# RXYLT1 – Ribitol-5-phosphate xylosyltransferase 1, Homo sapiens

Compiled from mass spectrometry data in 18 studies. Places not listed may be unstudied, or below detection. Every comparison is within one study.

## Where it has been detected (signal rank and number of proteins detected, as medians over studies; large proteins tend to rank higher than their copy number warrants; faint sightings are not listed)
sperm: rank 3800 of 6800 (2 studies, 3300 to 4400)
LNCaP AI cells: rank 4300 of 6700 (1 study)
A549 cells (Homo sapiens with Influenza A virus): rank 5300 of 8600 (1 study)
NCI-H660 cells: rank 5800 of 9500 (1 study)
LNCaP cells: rank 6000 of 8800 (1 study)
Merkel cell carcinoma xenograft tumor (Homo sapiens with Mus musculus): rank 7300 of 11000 (1 study)

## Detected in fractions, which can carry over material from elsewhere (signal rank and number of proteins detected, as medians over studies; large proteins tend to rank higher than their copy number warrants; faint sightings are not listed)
A549 cells, early endosomes (Homo sapiens with Influenza A virus): rank 2000 of 7400 (1 study)

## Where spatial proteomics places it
golgi apparatus: Flp-In 293 cells

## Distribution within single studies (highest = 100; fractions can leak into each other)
MDA-MB-453 cells 100, MDA-MB-231 cells 72, HCC1937 cells 68, BT-549 cells 63, down to HCC1599 cells 44
A3 cells 100, ALL-PO cells 80, Jurkat cells 78, PF-382 cells 73, down to COG-LL-394h cells 27
NCI-H1437 cells culture medium 100, NCI-H1975 cells culture medium 47, NCI-H23 cells culture medium 46
fractions of HEK293T cells: REEP5-positive ER membrane vesicles 100, microsomes 31, whole 15

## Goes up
22Rv1 prostate cancer cells vs benign RWPE-1 cells, both in MEM, in human 22Rv1 prostate cancer cells vs human RWPE-1 benign prostate epithelial cells: 1.7-fold (n=3)
STM METTL3 inhibitor vs DMSO, in cultured human cells: 1.4-fold (n=4)
DMAG-17 (3 days) vs untreated, in proliferative early-passage human IMR90 lung fibroblasts: 1.6-fold (n=3)
erdafitinib-resistant vs parental, in human JMSU1 bladder cancer cells: 1.7-fold (n=3)
LNCaP prostate cancer cells vs benign RWPE-1 cells, both in MEM, in human LNCaP prostate cancer cells vs human RWPE-1 benign prostate epithelial cells: 1.9-fold (n=3)
compound T (48 h) vs DMSO, in human LNCaP cells: 1.6-fold (n=3)

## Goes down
day 4 vs day 0 of neuronal differentiation, in H9 human embryonic stem cells differentiating into induced neurons by NGN2 induction: 1.3-fold (n=2)
day 10 vs day 0 of neuronal differentiation, in H9 human embryonic stem cells differentiating into induced neurons by NGN2 induction: 1.3-fold (n=2)
day 12 vs day 0 of neuronal differentiation, in H9 human embryonic stem cells differentiating into induced neurons by NGN2 induction: 1.5-fold (n=2)
PC3 prostate cancer cells vs benign RWPE-1 cells, both in MEM, in human PC3 prostate cancer cells vs human RWPE-1 benign prostate epithelial cells: quantified only in RWPE-1 MEM (n=3)

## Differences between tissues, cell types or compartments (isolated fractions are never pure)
late vs early endosomes, infected without amphotericin B, in Homo sapiens A549 cells: 2.4-fold lower (n=3)

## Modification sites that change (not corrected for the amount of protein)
S63 phosphorylation (Q9Y2B1): HBSS starvation (1 h) vs fed DMEM, in human A549 cells: 1.6-fold lower (n=6)